SYNDIG1 Synapse differentiation-inducing gene protein 1, Homo sapiens [Q9H7V2]

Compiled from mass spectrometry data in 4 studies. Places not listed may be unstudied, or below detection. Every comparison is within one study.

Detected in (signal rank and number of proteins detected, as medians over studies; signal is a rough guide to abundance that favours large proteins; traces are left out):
• 2-cell embryo; no. 2000 of 6100 (1 study)
• germinal vesicle oocytes; no. 2100 of 6000 (1 study)
• blastocyst; no. 2200 of 5800 (1 study)
• prefrontal cortex; no. 5600 of 8500 (1 study)

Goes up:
• day 3 of neuronal differentiation vs undifferentiated iPSCs, in human KOLF2.1J iPSCs differentiated into neurons in culture: 6× (n=5)

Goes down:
• day 17 of differentiation vs day 0, in human induced pluripotent stem cells differentiated into keratinocytes in culture: 1.5× (n=5)